Crhbp, Corticotropin-releasing factor-binding protein in Mus musculus [Q60571]

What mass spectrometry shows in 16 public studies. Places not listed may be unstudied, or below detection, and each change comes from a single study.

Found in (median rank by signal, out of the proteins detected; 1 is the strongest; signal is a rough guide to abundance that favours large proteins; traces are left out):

hippocampus; rank 3600 of 6600 (10 studies, middle half 3300 to 4300)
brain; rank 4400 of 6900 (3 studies, 2700 to 4700)
cerebral cortex; rank 5100 of 8600 (1 study)
cortical neurons; rank 5700 of 8600 (1 study)
primary neurons; rank 6100 of 9200 (1 study)

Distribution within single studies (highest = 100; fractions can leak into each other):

hippocampus 100, frontal cortex 58, septum 57, striatum 34, down to tectum 26